# Homo sapiens SHANK2, SH3 and multiple ankyrin repeat domains protein 2

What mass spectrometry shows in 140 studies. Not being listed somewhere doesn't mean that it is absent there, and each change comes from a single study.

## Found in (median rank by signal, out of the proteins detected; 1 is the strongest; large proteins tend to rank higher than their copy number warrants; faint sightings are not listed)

  prefrontal cortex	#740 of 8500 (1 study)
  motor cortex	#590 of 3000 (1 study)
  A549 cells (Homo sapiens with Simian adenovirus Y25 with Severe acute respiratory syndrome coronavirus 2)	#1200 of 6400 (1 study)
  iPSC-derived retinal pigment epithelium	#1400 of 7600 (1 study)
  white matter	#1700 of 6900 (1 study)
  CA1 region of hippocampus	#1500 of 5300 (1 study)
  subcutaneous adipose tissue	#1300 of 3900 (1 study)
  Purkinje cells	#1300 of 3400 (1 study)
  A549-ACE2 cells (Homo sapiens with Severe acute respiratory syndrome coronavirus 2)	#1800 of 6300 (1 study)
  perirhinal cortex	#1700 of 4900 (1 study)
  entorhinal cortex	#1600 of 4800 (1 study)
  hippocampus	#1500 of 4200 (3 studies, 1400 to 1600)
  A549-ACE2 cells	#2000 of 6300 (1 study)
  cerebral cortex	#1900 of 5500 (5 studies, 1000 to 3500)
  frontal cortex	#1900 of 5100 (2 studies, 1200 to 2500)
  mammary xenograft tumor (Homo sapiens with Mus musculus)	#2400 of 8100 (1 study)
  cortical organoids	#2100 of 6100 (1 study)
  embryoid bodies	#2900 of 9500 (1 study)
  iPSC-derived cortical neurons	#2000 of 4600 (1 study)
  NB1 cells	#2800 of 8300 (2 studies, 2000 to 3600)
  MAST109 cells	#2800 of 8700 (1 study)
  MRC-5 cells	#2300 of 5900 (1 study)
  temporal cortex	#2100 of 4800 (2 studies, 1800 to 2400)
  NCI-H1568 cells	#2700 of 7200 (1 study)
  cerebral organoids	#2700 of 6900 (2 studies, 2300 to 3000)
  pancreas	#2600 of 6200 (1 study)
  kidney tubular epithelial cells	#3200 of 9200 (1 study)
  A549-hACE2 cells (Homo sapiens with Severe acute respiratory syndrome coronavirus 2)	#2700 of 6700 (1 study)
  A549-hACE2 cells	#2800 of 6700 (1 study)
  Mast97 cells	#3200 of 8700 (1 study)
  MRC-5 cells (Homo sapiens with Simian adenovirus Y25 with Severe acute respiratory syndrome coronavirus 2)	#2600 of 5900 (1 study)
  urothelial cells (Homo sapiens with BK polyomavirus)	#3200 of 7500 (1 study)
  RPMI-8226 cells	#2900 of 6200 (2 studies, 2300 to 3500)
  renal proximal tubular epithelial cells	#3200 of 7500 (1 study)
  iPSC-derived neural cells	#3400 of 8300 (1 study)
  MDA-MB-468 cells	#3500 of 8200 (2 studies, 2700 to 4300)
  T47D cells	#2800 of 5200 (2 studies, 2300 to 3200)
  urothelial cells	#3300 of 7500 (1 study)
  cerebellum	#2400 of 3800 (2 studies, 2300 to 2500)
  renal proximal tubular epithelial cells (Homo sapiens with BK polyomavirus)	#3400 of 7500 (1 study)
  A549 cells (Homo sapiens with Influenza A virus)	#3800 of 8800 (2 studies, 2600 to 4900)
  SK-BR-3 cells	#3000 of 5700 (2 studies, 3000 to 3100)
  parietal cortex	#2500 of 3700 (1 study)
  KCNR cells	#3800 of 8700 (1 study)
  liver	#3000 of 5300 (3 studies, 2200 to 3500)
  iPSC-derived neurons	#3600 of 7600 (2 studies, 3200 to 3900)
  SW620 cells	#3500 of 6800 (1 study)
  BT-474 cells	#3300 of 6100 (3 studies, 1900 to 3400)
  HT-29 cells	#3800 of 8300 (2 studies, 1900 to 5700)
  iPSC-derived neuronal cells	#3700 of 7600 (1 study)
  BT-549 cells	#2900 of 4800 (1 study)
  Huh7 cells	#4300 of 10000 (2 studies, 4300 to 4400)
  brain	#2700 of 3800 (1 study)
  VCaP cells	#3700 of 7100 (1 study)
  iPSC-derived dopaminergic neurons	#4200 of 8800 (1 study)
  A549 cells (Homo sapiens with Influenza B virus)	#3300 of 5300 (1 study)
  induced pluripotent stem cells	#4000 of 7700 (10 studies, middle half 3600 to 4900)
  embryonic stem cells	#4100 of 8000 (4 studies, 2400 to 6000)
  hippocampal graft (Homo sapiens with Mus musculus)	#4000 of 7600 (1 study)
  22Rv1 cells	#4000 of 7300 (1 study)
  Calu-3 cells (Homo sapiens with Severe acute respiratory syndrome coronavirus 2)	#4100 of 7400 (2 studies, 3000 to 5100)
  HEK293 cells	#5000 of 11000 (1 study)
  LNCaP AI cells	#3900 of 6700 (1 study)
  A549 cells	#4200 of 7400 (9 studies, middle half 3800 to 4500)
  Hs 578T cells	#3600 of 5500 (1 study)
  EGI-1 cells	#3700 of 5800 (1 study)
  BT-20 cells	#4500 of 8100 (1 study)
  VL-17A cells	#3900 of 6100 (1 study)
  LNCaP cells	#4700 of 8800 (1 study)
  NCI-H660 cells	#4900 of 9500 (1 study)
  HCT116 cells	#4700 of 8400 (2 studies, 4000 to 5300)
  Caco-2 cells	#3900 of 5800 (2 studies, 2800 to 5000)
  MDA-MB-231 cells	#4000 of 6000 (2 studies, 3900 to 4100)
  prostate cancer cells	#5100 of 9600 (1 study)
  MCF7 and T47D cells	#4500 of 7400 (1 study)
  HFFF-TERT fibroblasts (Homo sapiens with Human betaherpesvirus 5)	#4600 of 7800 (1 study)
  A-498 cells	#4500 of 7400 (1 study)
  retinal pigment epithelium	#4500 of 7100 (1 study)
  OPM-2 cells	#4800 of 8100 (1 study)
  kidney	#4300 of 6400 (1 study)
  HepG2 cells	#5000 of 8200 (5 studies, 4100 to 5500)
  kidney tubulointerstitium	#4500 of 6800 (1 study)
  KM12 cells	#4600 of 6700 (1 study)
  colon organoids	#4800 of 7500 (1 study)
  KM12C cells	#4600 of 6800 (1 study)
  colon goblet cells	#4700 of 6800 (1 study)
  foreskin fibroblasts	#5400 of 9000 (1 study)
  Calu-3 cells	#4900 of 7400 (1 study)
  Caco-2 cells (Homo sapiens with Severe acute respiratory syndrome coronavirus 2)	#5000 of 7400 (1 study)
  medulloblastoma	#5300 of 8200 (1 study)
  medulloblastoma tumor	#5400 of 8300 (1 study)
  PC-3 cells	#6300 of 9000 (1 study)
  LS180 cells	#7000 of 11000 (1 study)
  1321N1 cells	#7100 of 11000 (1 study)

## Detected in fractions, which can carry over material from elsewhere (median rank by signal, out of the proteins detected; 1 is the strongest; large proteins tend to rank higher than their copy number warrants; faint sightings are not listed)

  brain, sarkosyl-insoluble fraction	#220 of 2500 (1 study)
  angular gyrus, sarkosyl-insoluble fraction	#450 of 7500 (1 study)
  Huh7 cells, nucleus	#680 of 4200 (1 study)
  retinal pigment epithelium, mitochondria-enriched fraction	#810 of 4100 (1 study)
  cerebral cortex, synaptoneurosomes	#1100 of 5400 (1 study)
  cerebral cortex, microvessels	#1700 of 6100 (1 study)
  A549 cells, early endosomes (Homo sapiens with Influenza A virus)	#2100 of 7400 (1 study)

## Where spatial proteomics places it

  plasma membrane	A549 cells

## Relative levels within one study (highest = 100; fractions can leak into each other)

  prostate cancer cell lines 100, liver cancer cell lines 98, esophagus cancer cell lines 93, biliary tract cancer cell lines 87, down to autonomic ganglia cancer cell lines 16
  HCC1599 cells 100, MDA-MB-453 cells 59, MDA-MB-468 cells 45, SUM185PE cells 43, down to BT-549 cells 26
  induced pluripotent stem cells 100, HT-29 cells 18, RKO cells 13
  embryoid bodies 100, embryonic stem cells 84, foreskin fibroblasts 56

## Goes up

  term vs second trimester gestation — extracellular vesicles isolated from human amniotic fluid — 1.6x (n=6)
  cortical organoids (IDMA medium) vs undifferentiated iPSCs — 10-week cortical organoids differentiated from human induced pluripotent stem cells vs human induced pluripotent stem cells (UCLiOO017-A-1 line) — 1.9x (n=3)
  STM METTL3 inhibitor vs DMSO — cultured human cells — 2x (n=4)
  WEHI-092 (10 µM, 6 h) vs DMSO — human DLD-1 colorectal cancer cells — quantified only in WEHI-092 6 h (n=5)
  WEHI-092 (6 h) vs DMSO — human DLD-1 colorectal adenocarcinoma cells — quantified only in WEHI-092 6 h (n=5)
  replicative senescence vs proliferative cells — human IMR90 lung fibroblasts — quantified only in Senescent (n=4)
  iPSC 201B7 vs parental dermal fibroblasts — human induced pluripotent stem cells 201B7 vs human dermal fibroblasts HDF1388 in culture — quantified only in iPSC (n=3)
  long-term estrogen-deprived (LTED) vs parental, both serum-starved and unstimulated — human MCF7 breast cancer cells — 2.6x (n=3)
  long-term estrogen-deprived (LTED) cells in their own estrogen-free medium vs parental cells in normal medium — human MCF7 breast cancer cells — 4.8x (n=3)
  tamoxifen-resistant (TAMR) cells with 4-hydroxytamoxifen vs parental cells in normal medium — human MCF7 breast cancer cells — 1.9x (n=3)
  long-term estrogen deprivation vs parental regular medium — human MCF7 breast cancer cells — 4.4x (n=3)
  palbociclib (7 days) vs DMSO, in serum-containing medium — human MDA-MB-231 breast cancer cells — 2x (n=2)
  palbociclib (7 days) vs DMSO, serum-free medium for the last 24 h — human MDA-MB-231 breast cancer cells — 2x (n=3)
  day 59 duct-like organoids vs day 13 pancreatic progenitors — pancreatic cells differentiated in vitro from human embryonic stem cell line HUES8 — 2.3x (n=3)
  compound T (48 h) vs DMSO — human PC3 cells — 1.7x (n=3)
  2% DMSO vs N2B27 medium without DMSO — human naive pluripotent stem cells differentiated in 2D culture toward trophectoderm — 2.9x
  aging vs control — human WI-38 fibroblast cells — 3.2x

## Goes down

  embryoid bodies vs iPSCs — embryoid bodies differentiated from human hi12 iPSCs vs human hi12 induced pluripotent stem cells — 3.8x (n=3)
  embryoid body differentiation vs undifferentiated stem cells — embryoid bodies differentiated from human H9 embryonic stem cells vs human H9 embryonic stem cells — 1.7x (n=3)
  DAP5 shRNA knockdown vs non-targeting shRNA — human H9 embryonic stem cells grown on Matrigel after passage on mouse feeder fibroblasts — 2.4x (n=4)
  MERS-CoV infection (24 h) vs mock — human Huh7 hepatoma cells — 1.5x (n=3)
  day 1 vs day 0 of neuronal differentiation — H9 human embryonic stem cells differentiating into induced neurons by NGN2 induction — 1.8x (n=2)
  day 2 vs day 0 of neuronal differentiation — H9 human embryonic stem cells differentiating into induced neurons by NGN2 induction — 3.9x (n=2)
  day 4 vs day 0 of neuronal differentiation — H9 human embryonic stem cells differentiating into induced neurons by NGN2 induction — 9.8x (n=2)
  day 6 vs day 0 of neuronal differentiation — H9 human embryonic stem cells differentiating into induced neurons by NGN2 induction — 15x (n=2); this study has 3 more such comparisons
  day 14 of neuronal induction vs undifferentiated iPSCs — human iPSC-derived cells carrying doxycycline-inducible NGN2, cultured feeder-free — 1.6x (n=3)
  HTT antisense oligonucleotide vs non-targeting control antisense oligonucleotide — human iPSC-derived cortical neurons — 11x (n=5)
  iPSC-derived endothelial cells (day 21) vs undifferentiated iPSCs — human iPSC-derived endothelial cells vs human induced pluripotent stem cells — quantified only in iPSC (n=3)
  day 3 of neuronal differentiation vs undifferentiated iPSCs — human KOLF2.1J iPSCs differentiated into neurons in culture — 3.1x (n=5)
  day 7 of neuronal differentiation vs undifferentiated iPSCs — human KOLF2.1J iPSCs differentiated into neurons in culture — 1.9x (n=5)
  day 10 of neuronal differentiation vs undifferentiated iPSCs — human KOLF2.1J iPSCs differentiated into neurons in culture — 2.4x (n=5)
  day 14 of neuronal differentiation vs undifferentiated iPSCs — human KOLF2.1J iPSCs differentiated into neurons in culture — 1.6x (n=5)
  day 1 vs day 0 of doxycycline-induced NGN3 differentiation — human NGN3-inducible iPSC-derived neurons (NGN3m line) differentiated in culture — 2.4x (n=3)
  day 3 vs day 0 of doxycycline-induced NGN3 differentiation — human NGN3-inducible iPSC-derived neurons (NGN3m line) differentiated in culture — quantified only in Day 0 (n=3)
  day 5 vs day 0 of doxycycline-induced NGN3 differentiation — human NGN3-inducible iPSC-derived neurons (NGN3m line) differentiated in culture — quantified only in Day 0 (n=3)
  HSV-1 (MOI 0.1, 5 days) vs mock infection — human iPSC-derived (KOLF2.1J) neurons differentiated for 21 days — 2.1x (n=3)
  HSV-1 (MOI 1, 5 days) vs mock infection — human iPSC-derived (KOLF2.1J) neurons differentiated for 21 days — 2.3x (n=3)
  HSV-1 (MOI 5, 5 days) vs mock infection — human iPSC-derived (KOLF2.1J) neurons differentiated for 21 days — 2x (n=3)
  day 4 of differentiation vs day 0 iPSCs — human Ff-I01 iPSCs differentiated into hepatocyte-like cells in 2D culture — 2.9x (n=2)
  day 7 of differentiation vs day 0 iPSCs — human Ff-I01 iPSCs differentiated into hepatocyte-like cells in 2D culture — 2.7x (n=3)
  day 9 of differentiation vs day 0 iPSCs — human Ff-I01 iPSCs differentiated into hepatocyte-like cells in 2D culture — 2.7x (n=3)
  day 11 of differentiation vs day 0 iPSCs — human Ff-I01 iPSCs differentiated into hepatocyte-like cells in 2D culture — 2.1x (n=3)
  squamous cell carcinoma vs adenocarcinoma — early-stage non-small cell lung cancer tumours — 1.4x (n=32)
  500 nM brequinar (24 h) vs DMSO — human PaTu-8902 pancreatic cancer cells — 1.5x (n=3)
  5 uM brequinar (24 h) vs DMSO — human PaTu-8902 pancreatic cancer cells — 1.3x (n=3)
  500 nM brequinar (7 days) vs DMSO — human PaTu-8902 pancreatic cancer cells — 1.8x (n=3)
  5 uM brequinar (7 days) vs DMSO — human PaTu-8902 pancreatic cancer cells — 2x (n=3)
  12 h after enzymatic dissociation vs undissociated monolayer — human induced pluripotent stem cell-derived retinal pigment epithelium monolayers — 1.6x (n=3)
  48 h after enzymatic dissociation vs undissociated monolayer — human induced pluripotent stem cell-derived retinal pigment epithelium monolayers — 2.2x (n=3)
  semantic dementia vs non-demented controls — laser-microdissected grey matter of temporal cortex from human post-mortem brain — 1.6x (n=22)

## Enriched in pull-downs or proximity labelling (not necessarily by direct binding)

  HA-SARS-CoV NSP6 pull-down vs control pull-down — anti-HA pull-downs from human A549 cells expressing HA-tagged viral proteins — quantified only in SARS NSP6 (n=4)
  CD9-TurboID vs cytosolic TurboID, 30 min biotin — streptavidin pull-downs of biotinylated proteins from CD9-knockout human A549 lung epithelial cells — 4.5x (n=3)
  CD9-TurboID vs cytosolic TurboID, 60 min biotin — streptavidin pull-downs of biotinylated proteins from CD9-knockout human A549 lung epithelial cells — 7.4x (n=3)
  CD9-TurboID vs cytosolic TurboID, 240 min biotin — streptavidin pull-downs of biotinylated proteins from CD9-knockout human A549 lung epithelial cells — 11x (n=3)
  MyrPalm-BirA* with biotin vs non-targeted BirA* — streptavidin pull-downs from sucrose-gradient fractions of human cells expressing MyrPalm-BirA* vs streptavidin pull-downs from sucrose-gradient fractions of human cells expressing BirA* — quantified only in MyrPalm plus biotin (n=2)
  TYK2-TurboID vs TurboID-GFP-NES, no IFN-α2 — streptavidin pull-downs of biotinylated proteins from human MRC-5/hTERT lung fibroblasts expressing TurboID fusions — 2.1x (n=3)
  TYK2-TurboID vs TurboID-GFP-NES, both with IFN-α2 for 120 min — streptavidin pull-downs of biotinylated proteins from human MRC-5/hTERT lung fibroblasts expressing TurboID fusions — 2.3x (n=3)
  TurboID-CSN5 with biotin vs without biotin — streptavidin pull-downs from human RPMI8226 cells expressing TurboID-CSN5 — 5.7x (n=3)

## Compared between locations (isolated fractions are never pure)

  late vs early endosomes, infected without amphotericin B — Homo sapiens A549 cells — 3.4x lower (n=3)
  foreskin fibroblasts vs H9 embryonic stem cells — Homo sapiens — 1.6x lower (n=3)
  foreskin fibroblasts vs HS980 embryonic stem cells — Homo sapiens — 1.4x lower (n=3)
  HT-29 cells vs iPSCs — Homo sapiens — 5.4x lower (n=3)
  RKO cells vs iPSCs — Homo sapiens — 7.9x lower (n=3)

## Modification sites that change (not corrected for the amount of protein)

  S1028 phosphorylation (Q9UPX8): 10% serum (10 min) vs untreated — human BT-474 cells — 8.4x lower (n=4)
  S1052 phosphorylation (Q9UPX8): 10% serum (10 min) vs untreated — human BT-474 cells — 2.2x lower (n=4)
  S110 phosphorylation (H7C1X5): 4 days vs 0 min of differentiation — human pluripotent stem cells differentiating into cerebral organoids — 1.8x lower (n=4)
  S110 phosphorylation (H7C1X5): 8 days vs 0 min of differentiation — human pluripotent stem cells differentiating into cerebral organoids — 1.9x lower (n=4)
  S1104 phosphorylation (Q9UPX8): 10% serum (10 min) vs untreated — human DLD-1 cells — 43x lower (n=4)
  S1256 phosphorylation (Q9UPX8): 10% serum (10 min) vs untreated — human BT-474 cells — 3.1x lower (n=4)
  S1256 phosphorylation (Q9UPX8): 10% serum (10 min) vs untreated — human cardiac myocytes (HCM) in culture — 14x higher (n=4)
  S1256 phosphorylation (Q9UPX8): long-term estrogen-deprived (LTED) vs parental, both serum-starved and unstimulated — human MCF7 breast cancer cells — 4.8x higher (n=3)
  S1310 phosphorylation (Q9UPX8): 10% serum (10 min) vs untreated — human BT-474 cells — 5.3x lower (n=4)
  S1380 phosphorylation (Q9UPX8): 10% serum (10 min) vs untreated — human BT-474 cells — 2.1x lower (n=4)
  S1380 phosphorylation (Q9UPX8): long-term estrogen-deprived (LTED) vs parental, both serum-starved and unstimulated — human MCF7 breast cancer cells — 4.8x higher (n=3)
  S1380 phosphorylation (Q9UPX8): DYRK1A(WT)-SFB overexpression vs parental — human RPE-1 retinal pigment epithelial cells — 1.5x higher (n=4)
  S1380 phosphorylation (Q9UPX8): kinase-dead DYRK1A(K188R)-SFB vs wild-type DYRK1A-SFB overexpression — human RPE-1 retinal pigment epithelial cells — 1.8x lower (n=4)
  S1430 phosphorylation (Q9UPX8): 10% serum (10 min) vs untreated — human HepG2 cells — 2.8x lower (n=4)
  S1613 phosphorylation (Q9UPX8): HBSS starvation (1 h) vs fed DMEM — human A549 cells — 1.6x lower (n=6)
  S1613 phosphorylation (Q9UPX8): 10% serum (10 min) vs untreated — human BT-474 cells — 2.1x higher (n=4)
  S1613 phosphorylation (Q9UPX8): 10% serum (10 min) vs untreated — human DLD-1 cells — 4.3x higher (n=4)
  S1613 phosphorylation (Q9UPX8): 10% serum (10 min) vs untreated — human HepG2 cells — 1.9x higher (n=4)
  S1656 phosphorylation (Q9UPX8): 10% serum (10 min) vs untreated — human BT-474 cells — 3.9x lower (n=4)
  S1713 phosphorylation (Q9UPX8): 30 min anti-IgM stimulation vs unstimulated, both with DMSO solvent — human BL-2 Burkitt lymphoma cells — 1.7x higher (n=2)
  S1732 phosphorylation (Q9UPX8): 10% serum (10 min) vs untreated — human BT-474 cells — 1.7x higher (n=4)
  S1765 phosphorylation (Q9UPX8): 10% serum (10 min) vs untreated — human BT-474 cells — 4.7x higher (n=4)
  S301 phosphorylation (H7C1X5): 1 day vs 0 min of differentiation — human pluripotent stem cells differentiating into cerebral organoids — 1.5x lower (n=4)
  S301 phosphorylation (H7C1X5): 4 days vs 0 min of differentiation — human pluripotent stem cells differentiating into cerebral organoids — 3.1x lower (n=4)
  S301 phosphorylation (H7C1X5): 8 days vs 0 min of differentiation — human pluripotent stem cells differentiating into cerebral organoids — 3.6x lower (n=4)
  S40 phosphorylation (H7C1X5): 8 days vs 0 min of differentiation — human pluripotent stem cells differentiating into cerebral organoids — 1.4x lower (n=4)
  S446 phosphorylation (Q9UPX8): 10% serum (10 min) vs untreated — human cardiac myocytes (HCM) in culture — 3.9x lower (n=4)
  S455 phosphorylation (Q9UPX8): SCF (30 min) vs untreated — human skin-derived mast cells cultured from skin — 7x higher (n=3)
  S455 phosphorylation (Q9UPX8): SCF (30 min) vs untreated — human skin-derived mast cells cultured from foreskin tissue — 7x higher (n=3)
  S455 phosphorylation (Q9UPX8): 4 days vs 0 min of differentiation — human pluripotent stem cells differentiating into cerebral organoids — 2.5x lower (n=4)
  S455 phosphorylation (Q9UPX8): 8 days vs 0 min of differentiation — human pluripotent stem cells differentiating into cerebral organoids — 2.9x lower (n=4)
  S473 phosphorylation (Q9UPX8): MRTX1257 (24 h) vs DMSO — human NCI-H358 lung cancer cells — 1.6x higher (n=4)
  S473 phosphorylation (Q9UPX8): MRTX1257 (72 h) vs DMSO — human NCI-H358 lung cancer cells — 2.5x higher (n=4)
  S473 phosphorylation (Q9UPX8): MRTX1257 (24 h) vs DMSO — human SW837 colorectal cancer cells — 1.3x higher (n=4)
  S473 and/or S477 phosphorylation (Q9UPX8): doxycycline-induced KRAS G12D vs vehicle — human iPSC-derived alveolar epithelial type 2 cells carrying doxycycline-inducible KRAS G12D — 1.4x lower (n=4)
  S475 phosphorylation (Q9UPX8): MRTX1257 (24 h) vs DMSO — human NCI-H358 lung cancer cells — 1.8x higher (n=4)
  S475 phosphorylation (Q9UPX8): MRTX1257 (72 h) vs DMSO — human NCI-H358 lung cancer cells — 2.4x higher (n=4)
  S475 phosphorylation (Q9UPX8): 4 days vs 0 min of differentiation — human pluripotent stem cells differentiating into cerebral organoids — 3.4x lower (n=4)
  S475 phosphorylation (Q9UPX8): 8 days vs 0 min of differentiation — human pluripotent stem cells differentiating into cerebral organoids — 3.8x lower (n=4)
  S475 phosphorylation (Q9UPX8): MRTX1257 (72 h) vs DMSO — human SW837 colorectal cancer cells — 1.8x higher (n=4)
  S499 phosphorylation (Q9UPX8): 10% serum (10 min) vs untreated — human BT-474 cells — 2.6x higher (n=4)
  S499 phosphorylation (Q9UPX8): 10% serum (10 min) vs untreated — human DLD-1 cells — 11x higher (n=4)
  S499 phosphorylation (Q9UPX8): 10% serum (10 min) vs untreated — human HaCaT cells — 17x lower (n=4)
  S499 phosphorylation (Q9UPX8): 10% serum (10 min) vs untreated — human HepG2 cells — 3.7x higher (n=4)
  S509 phosphorylation (Q9UPX8): 10% serum (10 min) vs untreated — human BT-474 cells — 4.5x lower (n=4)
  S727 phosphorylation (H7C1X5): 1 day vs 0 min of differentiation — human pluripotent stem cells differentiating into cerebral organoids — 1.3x lower (n=4)
  S727 phosphorylation (H7C1X5): 4 days vs 0 min of differentiation — human pluripotent stem cells differentiating into cerebral organoids — 2x lower (n=4)
  S727 phosphorylation (H7C1X5): 8 days vs 0 min of differentiation — human pluripotent stem cells differentiating into cerebral organoids — 2.2x lower (n=4)
  S831 phosphorylation (Q9UPX8): MRTX1257 (24 h) vs DMSO — human NCI-H358 lung cancer cells — 1.7x higher (n=4)
  S831 phosphorylation (Q9UPX8): 10% serum (10 min) vs untreated — human HaCaT cells — 3.3x lower (n=4)
  S831 phosphorylation (Q9UPX8): 10% serum (10 min) vs untreated — human ML-1 cells — 2.8x lower (n=4)
  S852 phosphorylation (Q9UPX8): glucagon vs vehicle — human hepatocellular carcinoma cells, phosphopeptide-enriched — 2.2x higher (n=4)
  S892 phosphorylation (H7C1X5): 4 days vs 0 min of differentiation — human pluripotent stem cells differentiating into cerebral organoids — 2.3x lower (n=4)
  S892 phosphorylation (H7C1X5): 8 days vs 0 min of differentiation — human pluripotent stem cells differentiating into cerebral organoids — 2.5x lower (n=4)
  S928 phosphorylation (Q9UPX8): 10% serum (10 min) vs untreated — human BT-474 cells — 3.8x lower (n=4)
  S960 phosphorylation (Q9UPX8): long-term estrogen-deprived (LTED) vs parental, both serum-starved and unstimulated — human MCF7 breast cancer cells — 3.6x higher (n=3)
  S960 phosphorylation (Q9UPX8): long-term estrogen-deprived (LTED) cells in their own estrogen-free medium vs parental cells in normal medium — human MCF7 breast cancer cells — 4.4x higher (n=3)
  S963 phosphorylation (Q9UPX8): DYRK1A(WT)-SFB overexpression vs parental — human RPE-1 retinal pigment epithelial cells — 1.4x higher (n=4)
  S963 phosphorylation (Q9UPX8): kinase-dead DYRK1A(K188R)-SFB vs wild-type DYRK1A-SFB overexpression — human RPE-1 retinal pigment epithelial cells — 1.5x lower (n=4)
  S988 phosphorylation (H7C1X5): 4 days vs 0 min of differentiation — human pluripotent stem cells differentiating into cerebral organoids — 1.6x lower (n=4)
  S988 phosphorylation (H7C1X5): 8 days vs 0 min of differentiation — human pluripotent stem cells differentiating into cerebral organoids — 1.7x lower (n=4)
  T106 phosphorylation (H7C1X5): 4 days vs 0 min of differentiation — human pluripotent stem cells differentiating into cerebral organoids — 1.8x lower (n=4)
  T106 phosphorylation (H7C1X5): 8 days vs 0 min of differentiation — human pluripotent stem cells differentiating into cerebral organoids — 1.8x lower (n=4)
  T1278 phosphorylation (Q9UPX8): 10% serum (10 min) vs untreated — human DLD-1 cells — 4x lower (n=4)
  T742 phosphorylation (Q9UPX8): 10% serum (10 min) vs untreated — human BT-474 cells — 8.2x lower (n=4)
  T746 phosphorylation (Q9UPX8): 10% serum (10 min) vs untreated — human BT-474 cells — 12x lower (n=4)
  T940 phosphorylation (Q9UPX8): 10% serum (10 min) vs untreated — human BT-474 cells — 2.2x lower (n=4)
  Y523 phosphotyrosine (Q9UPX8): ETC-159 (56 h) vs vehicle — orthotopic xenograft tumours of human HPAF-II pancreatic cancer cells in NSG mice — quantified only in vehicle (n=5)
  Y917 phosphotyrosine (Q9UPX8): dasatinib (2 h) vs untreated — human 786-O renal cell carcinoma cells — 9x lower (n=2)
  Y917 phosphorylation (Q9UPX8): regorafenib, selumetinib, vemurafenib and GDC-0994 combination vs vehicle — human SW620 colorectal carcinoma cells — 1.9x lower (n=2)